At1g05270 ((thale cress) hypothetical protein) in Arabidopsis thaliana

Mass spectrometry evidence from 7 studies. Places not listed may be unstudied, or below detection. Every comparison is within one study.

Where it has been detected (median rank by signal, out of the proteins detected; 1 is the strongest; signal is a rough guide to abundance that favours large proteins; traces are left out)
• root [#2800 of 7600 (3 studies, 2600 to 4500)]
• cell suspension culture [#2600 of 4800 (1 study)]

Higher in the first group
• leaves of 28-day-old Arabidopsis thaliana plants; pNHP1 line vs wild type: 2.8-fold (n=3)
• leaves of 28-day-old Arabidopsis thaliana plants; pNHP2 line vs wild type: 2.8-fold (n=3)

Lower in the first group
• whole seedlings of Arabidopsis thaliana Col-0 grown 3 days in the dark; 72 h white light vs 0 h (etiolated): 1.8-fold (n=3)
• Arabidopsis thaliana plants; nitrogen starvation vs control with nitrogen, in atg8 nine-gene mutant: 2.2-fold (n=4)